== mlst-8 – Target of rapamycin complex subunit lst8 in Caenorhabditis elegans ==

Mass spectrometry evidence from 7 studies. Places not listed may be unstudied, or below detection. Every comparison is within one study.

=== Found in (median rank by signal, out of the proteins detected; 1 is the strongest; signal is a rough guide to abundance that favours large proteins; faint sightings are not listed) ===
- whole animal; rank 3000 of 5500 (2 studies, 2400 to 3500)
- whole organism; rank 3000 of 5200 (2 studies, 2900 to 3100)
- young adult; rank 3200 of 5400 (1 study)

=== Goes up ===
- ufd-3 mutant vs wild type [whole Caenorhabditis elegans worms]: 1.6-fold (n=3)

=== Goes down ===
- day 6 vs day 0, wild type [insoluble protein aggregates from Caenorhabditis elegans]: quantified only in wt D0 (n=3)

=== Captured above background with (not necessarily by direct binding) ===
- DAF-16::TurboID pull-down vs control line pull-down, wild-type background [streptavidin pull-downs of biotinylated proteins from whole Caenorhabditis elegans animals]: 23-fold (n=3)
- UFD-3 TurboID pull-down vs no TurboID control [streptavidin pull-downs from Caenorhabditis elegans worms]: 4.4-fold (n=3)